**PR4, Os11g0592200 protein, Oryza sativa**

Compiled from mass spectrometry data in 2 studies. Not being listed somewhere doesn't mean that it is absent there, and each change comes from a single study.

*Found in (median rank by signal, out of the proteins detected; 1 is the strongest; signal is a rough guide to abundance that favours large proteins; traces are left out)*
shoot: rank 220 of 4300 (1 study)
shoot (Oryza sativa with Rhizoctonia solani): rank 250 of 4300 (1 study)
seedling: rank 840 of 4200 (1 study)

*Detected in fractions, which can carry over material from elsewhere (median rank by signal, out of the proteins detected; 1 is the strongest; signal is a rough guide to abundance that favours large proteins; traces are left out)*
shoot, extracellular vesicles: rank 170 of 3900 (1 study)
shoot, extracellular vesicles (Oryza sativa with Rhizoctonia solani): rank 180 of 3300 (1 study)